**SOGA1 – DUF4482 domain-containing protein, Gallus gallus**

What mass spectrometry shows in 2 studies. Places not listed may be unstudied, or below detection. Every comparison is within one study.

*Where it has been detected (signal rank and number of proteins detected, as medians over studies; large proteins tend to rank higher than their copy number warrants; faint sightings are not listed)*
• brain | rank 3900 of 6300 (1 study)
• chondrogenic micromass culture | rank 4000 of 5900 (1 study)

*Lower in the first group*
• day 6 vs day 1 of chondrogenic culture [chondrogenic micromass cultures from chicken embryonic limb bud chondroprogenitor cells]: quantified only in Day 1 (n=3)